**PA14_29180, Putative transcriptional regulator, AraC family, Pseudomonas aeruginosa**

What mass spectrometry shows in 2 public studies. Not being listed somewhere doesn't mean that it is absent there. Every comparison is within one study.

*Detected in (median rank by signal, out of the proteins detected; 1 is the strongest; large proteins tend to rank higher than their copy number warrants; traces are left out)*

  cultured cells  #2300 of 4400 (1 study)

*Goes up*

  6 h vs 1 h of growth, in Pseudomonas aeruginosa PA14 liquid cultures: 2.6× (n=4)
  10 h vs 1 h of growth, in Pseudomonas aeruginosa PA14 liquid cultures: 3.4× (n=4)

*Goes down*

  nutrient-replete growth vs 48 h nitrogen starvation, in Pseudomonas aeruginosa UCBPP-PA14 cells in MOPS minimal medium: 5.1× (n=4)
  3 h vs 1 h of growth, in Pseudomonas aeruginosa PA14 liquid cultures: 2.9× (n=4)